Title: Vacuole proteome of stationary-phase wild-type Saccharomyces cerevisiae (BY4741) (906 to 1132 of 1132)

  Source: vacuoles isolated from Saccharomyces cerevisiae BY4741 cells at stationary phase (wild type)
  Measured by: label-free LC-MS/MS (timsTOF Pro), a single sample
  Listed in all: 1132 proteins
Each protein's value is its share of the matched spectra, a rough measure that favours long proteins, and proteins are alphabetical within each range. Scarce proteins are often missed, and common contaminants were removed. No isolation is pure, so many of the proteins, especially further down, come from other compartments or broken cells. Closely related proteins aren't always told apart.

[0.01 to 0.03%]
ACO2 (Homocitrate dehydratase, mitochondrial): usual location: mitochondrion; ACP1 (Acyl carrier protein, mitochondrial): usual location: mitochondrion; ADY2 (Accumulation of dyads protein 2): usual location: cell membrane and vacuole; AFG3 (Mitochondrial inner membrane m-AAA protease component YTA10): usual location: mitochondrion; AIP1 (Actin-interacting protein 1): usual location: cytoplasm and cytoskeleton; ALG14 (UDP-N-acetylglucosamine transferase subunit ALG14): usual location: endoplasmic reticulum and nucleus; APD1 (Actin patches distal protein 1): usual location: cytoplasm and nucleus; ARB1 (ABC transporter ATP-binding protein ARB1): usual location: cytoplasm and nucleus; ARC15 (Actin-related protein 2/3 complex subunit 5): usual location: cytoplasm and cytoskeleton; ARG4 (Argininosuccinate lyase); ARO2 (Chorismate synthase ARO2); ARP3 (Actin-related protein 3): usual location: cytoplasm and cytoskeleton; ASI3 (Probable ERAD-associated E3 ubiquitin-protein ligase ASI1): usual location: nucleus; ATG21 (Autophagy-related protein 21): usual location: cytoplasm and vacuole; ATG38 (PtdIns3K complex I subunit atg38): usual location: cytoplasm and preautophagosomal structure membrane; ATP11 (Protein ATP11, mitochondrial): usual location: mitochondrion; ATP15 (ATP synthase subunit epsilon, mitochondrial): usual location: mitochondrion; ATP4 (ATP synthase subunit 4, mitochondrial): usual location: mitochondrion; BDH1 ((R,R)-butanediol dehydrogenase): usual location: cytoplasm; BNA5 (Kynureninase): usual location: cytoplasm and nucleus; BXI1 (Bax inhibitor 1): usual location: endoplasmic reticulum and vacuole; CAP1 (F-actin-capping protein subunit alpha): usual location: cytoplasm and cytoskeleton; CDC42 (Cell division control protein 42): usual location: cell membrane; CDS1 (Phosphatidate cytidylyltransferase): usual location: endoplasmic reticulum and cytoplasmic vesicle; CIR1 (Probable electron transfer flavoprotein subunit beta): usual location: mitochondrion; CKB2 (Casein kinase II subunit beta').
CLC1 (Clathrin light chain): usual location: cytoplasmic vesicle membrane and membrane; COX20 (Cytochrome c oxidase assembly protein COX20, mitochondrial): usual location: mitochondrion; CPR8 (Peptidyl-prolyl cis-trans isomerase CYP8); CTT1 (Catalase T): usual location: cytoplasm; DCS2 (Inactive diphosphatase DCS2): usual location: cytoplasm and perinuclear region; DHH1 (ATP-dependent RNA helicase DHH1): usual location: cytoplasm and p-body; DID4 (DOA4-independent degradation protein 4): usual location: cytoplasm and endosome membrane; DYN2 (Dynein light chain 1, cytoplasmic): usual location: cytoplasm and cytoskeleton; EAR1 (Protein EAR1): usual location: endosome membrane and vacuole; EGD2 (Nascent polypeptide-associated complex subunit alpha): usual location: cytoplasm and nucleus; EGO2 (Protein EGO2); EMC10 (Endoplasmic reticulum membrane protein complex subunit 10): usual location: endoplasmic reticulum; EMC4 (ER membrane protein complex subunit 4): usual location: endoplasmic reticulum; EMC5 (ER membrane protein complex subunit 5): usual location: endoplasmic reticulum; ENV9 (Probable oxidoreductase ENV9): usual location: lipid droplet and membrane; ERG5 (C-22 sterol desaturase ERG5): usual location: endoplasmic reticulum; ERJ5 (ER-localized J domain-containing protein 5): usual location: endoplasmic reticulum; ERV46 (ER-derived vesicles protein ERV46): usual location: endoplasmic reticulum and Golgi; EXG1 (Glucan 1,3-beta-glucosidase I/II): usual location: secreted and cell wall; FBP1 (Fructose-1,6-bisphosphatase); FIG4 (Polyphosphoinositide phosphatase): usual location: vacuole; FIS1 (Mitochondrial fission 1 protein): usual location: mitochondrion; FMN1 (Riboflavin kinase): usual location: microsome and mitochondrion; FPR2 (Peptidyl-prolyl cis-trans isomerase FPR2): usual location: endoplasmic reticulum; FSF1 (Sideroflexin FSF1): usual location: mitochondrion; FUN12 (Eukaryotic translation initiation factor 5B): usual location: cytoplasm.
GBP2 (Serine/arginine (SR)-type shuttling mRNA binding protein GBP2): usual location: cytoplasm and nucleus; GCS1 (ADP-ribosylation factor GTPase-activating protein GCS1): usual location: cytoplasm and mitochondrion; GDA1 (Guanosine-diphosphatase): usual location: Golgi; GLC3 (1,4-alpha-glucan-branching enzyme): usual location: cytoplasm; GLO2 (Hydroxyacylglutathione hydrolase, cytoplasmic isozyme): usual location: cytoplasm; GPA2 (Guanine nucleotide-binding protein alpha-2 subunit): usual location: cell membrane; GPD2 (Glycerol-3-phosphate dehydrogenase [NAD(+)] 2, mitochondrial): usual location: cytoplasm and mitochondrion; GPP2 (Glycerol-1-phosphate phosphohydrolase 2): usual location: cytoplasm and nucleus; GRX1 (Glutaredoxin-1): usual location: cytoplasm and nucleus; GTR2 (GTP-binding protein GTR2): usual location: vacuole; HAM1 (Inosine triphosphate pyrophosphatase): usual location: cytoplasm and nucleus; HEM12 (Uroporphyrinogen decarboxylase): usual location: nucleus and cytoplasm; HER1 (HMG2-induced ER-remodeling protein 1): usual location: cytoplasm; HNT1 (Adenosine 5'-monophosphoramidase HNT1); HTZ1 (Histone H2A.Z): usual location: nucleus and chromosome; ILV6 (Acetolactate synthase small subunit, mitochondrial): usual location: mitochondrion; IOC2 (ISWI one complex protein 2): usual location: nucleus; IST1 (Vacuolar protein sorting-associated protein IST1): usual location: cytoplasm and endosome; JEN1 (Carboxylic acid transporter protein homolog): usual location: membrane; KEL1 (Kelch repeat-containing protein 1); KEX1 (Pheromone-processing carboxypeptidase KEX1): usual location: Golgi; KTR3 (Probable mannosyltransferase KTR3): usual location: membrane; KTR4 (Probable mannosyltransferase KTR4): usual location: membrane; LAG1 (Ceramide synthase LAG1): usual location: endoplasmic reticulum; LDH1 (Lipid droplet hydrolase 1): usual location: lipid droplet; LRO1 (Phospholipid:diacylglycerol acyltransferase): usual location: endoplasmic reticulum and nucleus.
LYS4 (Homoaconitase, mitochondrial): usual location: mitochondrion; MAM33 (Mitochondrial acidic protein MAM33): usual location: mitochondrion; MAP1 (Methionine aminopeptidase 1): usual location: cytoplasm; MAS1 (Mitochondrial-processing peptidase subunit beta): usual location: mitochondrion; MEX67 (mRNA export factor MEX67): usual location: nucleus and cytoplasm; MGE1 (GrpE protein homolog, mitochondrial): usual location: mitochondrion; MNP1 (Large ribosomal subunit protein bL12m): usual location: mitochondrion; MRL1 (Mannose 6-phosphate receptor-like protein 1): usual location: Golgi and endosome membrane; MRPL15 (Large ribosomal subunit protein mL57): usual location: mitochondrion; MRPS35 (Small ribosomal subunit protein mS45): usual location: mitochondrion; MSS116 (ATP-dependent RNA helicase MSS116, mitochondrial): usual location: mitochondrion; MSS51 (Protein MSS51, mitochondrial): usual location: mitochondrion; NAP1 (Nucleosome assembly protein): usual location: cytoplasm and nucleus; NFS1 (Cysteine desulfurase, mitochondrial): usual location: mitochondrion; NIT3 (Omega-amidase NIT3); NNF2 (Protein NNF2): usual location: endoplasmic reticulum; NOC2 (Nucleolar complex protein 2): usual location: nucleus and nucleolus; NOP13 (Nucleolar protein 13): usual location: nucleus and nucleolus; NOP15 (Ribosome biogenesis protein 15): usual location: cytoplasm and nucleus; NPL3 (Serine/arginine (SR)-type shuttling mRNA binding protein NPL3): usual location: cytoplasm and nucleus; NPP1 (Ectonucleotide pyrophosphatase/phosphodiesterase 1): usual location: membrane; NPR1 (Nitrogen permease reactivator protein): usual location: cytoplasm; NTH1 (Cytosolic neutral trehalase): usual location: cytoplasm; NUP159 (Nucleoporin NUP159): usual location: nucleus and nuclear pore complex; NUP188 (Nucleoporin NUP188): usual location: nucleus and nuclear pore complex; OCH1 (Initiation-specific alpha-1,6-mannosyltransferase): usual location: endoplasmic reticulum and Golgi.
OST5 (Dolichyl-diphosphooligosaccharide--protein glycosyltransferase subunit OST5): usual location: endoplasmic reticulum; OST6 (Dolichyl-diphosphooligosaccharide--protein glycosyltransferase subunit OST6): usual location: endoplasmic reticulum; OSW7 (Outer spore wall protein 7); PAA1 (Polyamine N-acetyltransferase 1): usual location: cytoplasm; PEP8 (Carboxypeptidase Y-deficient protein 8); PEX17 (Peroxisomal membrane protein PEX17): usual location: peroxisome; PHB1 (Prohibitin-1): usual location: mitochondrion; PHO13 (4-nitrophenylphosphatase); PIB1 (E3 ubiquitin-protein ligase PIB1): usual location: endosome membrane and vacuole; PLB1 (Lysophospholipase 1): usual location: cell membrane; POL5 (rDNA transcriptional regulator POL5): usual location: nucleus and nucleolus; POM33 (Pore membrane protein of 33 kDa): usual location: endoplasmic reticulum and nucleus; POM34 (Nucleoporin POM34): usual location: nucleus and nuclear pore complex; PPA2 (Inorganic pyrophosphatase, mitochondrial): usual location: mitochondrion; PRE2 (Proteasome subunit beta type-5): usual location: cytoplasm and nucleus; PRE5 (Proteasome subunit alpha type-6): usual location: cytoplasm and nucleus; PRE8 (Proteasome subunit alpha type-2): usual location: cytoplasm and nucleus; PRE9 (Proteasome subunit alpha type-3): usual location: cytoplasm and nucleus; PRO3 (Pyrroline-5-carboxylate reductase); PSR1 (Phosphatase PSR1): usual location: cell membrane; PTC4 (Protein phosphatase 2C homolog 4); PUB1 (Nuclear and cytoplasmic polyadenylated RNA-binding protein PUB1): usual location: cytoplasm and nucleus; PXP1 (2-hydroxyacyl-CoA lyase): usual location: cytoplasm and peroxisome; QRI1 (UDP-N-acetylglucosamine pyrophosphorylase): usual location: cytoplasm; RCK2 (Serine/threonine-protein kinase RCK2): usual location: cytoplasm; REB1 (DNA-binding protein REB1): usual location: nucleus.
RFS1 (Protein RFS1): usual location: cytoplasm and membrane raft; RGC1 (Regulator of the glycerol channel 1): usual location: cytoplasm; RGI1 (Respiratory growth induced protein 1): usual location: cell membrane; RIM1 (Single-stranded DNA-binding protein RIM1, mitochondrial): usual location: mitochondrion; RPA135 (DNA-directed RNA polymerase I subunit RPA135): usual location: nucleus and nucleolus; RPA49 (DNA-directed RNA polymerase I subunit RPA49): usual location: nucleus and nucleolus; RPB5 (DNA-directed RNA polymerases I, II, and III subunit RPABC1): usual location: nucleus; RPL35A (Large ribosomal subunit protein uL29A): usual location: cytoplasm; RPL38 (Large ribosomal subunit protein eL38): usual location: cytoplasm; RPN11 (Ubiquitin carboxyl-terminal hydrolase RPN11); RPN12 (26S proteasome regulatory subunit RPN12); RPN7 (26S proteasome regulatory subunit RPN7): usual location: nucleus; RPP2A (Large ribosomal subunit protein P2A): usual location: cytoplasm; RPS25A (Small ribosomal subunit protein eS25A): usual location: cytoplasm; RPS28A (Small ribosomal subunit protein eS28A): usual location: cytoplasm; RPT1 (26S proteasome regulatory subunit 7 homolog): usual location: cytoplasm and nucleus; RRB1 (Ribosome assembly protein RRB1): usual location: nucleus; RRS1 (Regulator of ribosome biosynthesis): usual location: nucleus; RSC6 (Chromatin structure-remodeling complex protein RSC6): usual location: nucleus; RSC9 (Chromatin structure-remodeling complex subunit RSC9): usual location: nucleus; RTC1 (Restriction of telomere capping protein 1): usual location: vacuole; RVS167 (Reduced viability upon starvation protein 167): usual location: cytoplasm and cytoskeleton; SAM4 (Homocysteine S-methyltransferase 2): usual location: cytoplasm and nucleus; SBH2 (Protein transport protein SBH2): usual location: endoplasmic reticulum; SBP1 (Single-stranded nucleic acid-binding protein): usual location: cytoplasm and nucleus; SCT1 (Glycerol-3-phosphate O-acyltransferase 1): usual location: endoplasmic reticulum.
SEC13 (Protein transport protein SEC13): usual location: cytoplasmic vesicle and copii-coated vesicle membrane; SEC14 (SEC14 cytosolic factor): usual location: Golgi and cytoplasm; SEC61 (Protein transport protein SEC61): usual location: endoplasmic reticulum; SEC62 (Translocation protein SEC62): usual location: endoplasmic reticulum; SEC66 (Translocation protein SEC66): usual location: endoplasmic reticulum; SED4 (Putative guanine nucleotide-exchange factor SED4): usual location: endoplasmic reticulum and Golgi; SER1 (Phosphoserine aminotransferase); SIP2 (SNF1 protein kinase subunit beta-2): usual location: cytoplasm and cell membrane; SKN1 (Beta-glucan synthesis-associated protein SKN1): usual location: membrane; SLY1 (Protein SLY1): usual location: cytoplasm and membrane; SPC1 (Signal peptidase complex subunit 1): usual location: endoplasmic reticulum; SPC110 (Spindle pole body component 110): usual location: nucleus and cytoplasm; SPT5 (Transcription elongation factor SPT5): usual location: nucleus and mitochondrion; SPT7 (SAGA complex subunit SPT7): usual location: nucleus; SRP72 (Signal recognition particle subunit SRP72): usual location: cytoplasm and endoplasmic reticulum; SSD1 (Protein SSD1); SSP120 (Protein SSP120); STE2 (Pheromone alpha factor receptor): usual location: cell membrane; STE23 (A-factor-processing enzyme): usual location: membrane; SUI2 (Eukaryotic translation initiation factor 2 subunit alpha): usual location: cytoplasm and cytosol; SUP45 (Eukaryotic peptide chain release factor subunit 1): usual location: cytoplasm; SWP1 (Dolichyl-diphosphooligosaccharide--protein glycosyltransferase subunit SWP1): usual location: endoplasmic reticulum; TAF6 (SAGA complex/transcription factor TFIID complex subunit TAF6): usual location: nucleus and cytoplasm; TDH2 (Glyceraldehyde-3-phosphate dehydrogenase 2): usual location: cytoplasm; TED1 (Protein TED1): usual location: endoplasmic reticulum; TFG1 (Transcription initiation factor IIF subunit alpha): usual location: nucleus.
TFS1 (Carboxypeptidase Y inhibitor): usual location: cytoplasm; TIF5 (Eukaryotic translation initiation factor 5); TIM10 (Mitochondrial import inner membrane translocase subunit TIM10): usual location: mitochondrion; TIM9 (Mitochondrial import inner membrane translocase subunit TIM9): usual location: mitochondrion; TMA10 (Translation machinery-associated protein 10): usual location: cytoplasm and nucleus; TOM7 (Mitochondrial import receptor subunit TOM7): usual location: mitochondrion; TOP1 (DNA topoisomerase 1): usual location: nucleus and nucleolus; TPD3 (Protein phosphatase PP2A regulatory subunit A); TPS3 (Trehalose synthase complex regulatory subunit TPS3): usual location: cytoplasm; TRM1 (tRNA (guanine(26)-N(2))-dimethyltransferase, mitochondrial): usual location: mitochondrion and nucleus; TRX3 (Thioredoxin-3, mitochondrial): usual location: mitochondrion; TUL1 (Transmembrane E3 ubiquitin-protein ligase 1): usual location: Golgi; TUM1 (Thiosulfate sulfurtransferase TUM1): usual location: mitochondrion and cytoplasm; TVP18 (Golgi apparatus membrane protein TVP18): usual location: Golgi; TVP23 (Golgi apparatus membrane protein TVP23): usual location: Golgi; URA4 (Dihydroorotase); URA5 (Orotate phosphoribosyltransferase 1); UTP22 (U3 small nucleolar RNA-associated protein 22): usual location: nucleus and nucleolus; UTP4 (U3 small nucleolar RNA-associated protein 4): usual location: nucleus and nucleolus; VAC7 (Vacuolar segregation protein 7): usual location: vacuole; VAM3 (Syntaxin VAM3): usual location: vacuole; VAN1 (Mannan polymerase I complex VAN1 subunit): usual location: endoplasmic reticulum and Golgi; VID27 (Vacuolar import and degradation protein 27): usual location: cytoplasm; VIP1 (Inositol hexakisphosphate and diphosphoinositol-pentakisphosphate kinase): usual location: cytoplasm and cytoskeleton; VPS20 (Vacuolar protein sorting-associated protein 20): usual location: endosome membrane and vacuole; VPS29 (Vacuolar protein sorting-associated protein 29).
YBR053C (Uncharacterized protein YBR053C); YBR287W (Uncharacterized transporter YBR287W): usual location: membrane; YCK1 (Casein kinase I homolog 1): usual location: cell membrane and mitochondrion; YDL086W (Putative carboxymethylenebutenolidase); YDR262W (FAS1 domain-containing protein YDR262W): usual location: vacuole; YDR476C (Uncharacterized protein YDR476C): usual location: endoplasmic reticulum; YFR018C (Uncharacterized protein YFR018C); YGL114W (Putative oligopeptide transporter YGL114W): usual location: membrane; YHM2 (Citrate/oxoglutarate carrier protein): usual location: mitochondrion; YHR097C (Uncharacterized protein YHR097C): usual location: cytoplasm and nucleus; YKL107W (Uncharacterized oxidoreductase YKL107W): usual location: membrane; YMR027W (Damage-control phosphatase YMR027W); YMR196W (Uncharacterized protein YMR196W); YOR1 (Oligomycin resistance ATP-dependent permease YOR1): usual location: cell membrane; YPK1 (Serine/threonine-protein kinase YPK1): usual location: cytoplasm and cell membrane; YPP1 (Cargo-transport protein YPP1): usual location: cytoplasmic granule and cell membrane; YPQ2 (Vacuolar arginine/histidine antiporter YPQ2): usual location: vacuole; YPR127W (Putative pyridoxal reductase): usual location: cytoplasm and nucleus; YPT6 (GTP-binding protein YPT6): usual location: cell membrane.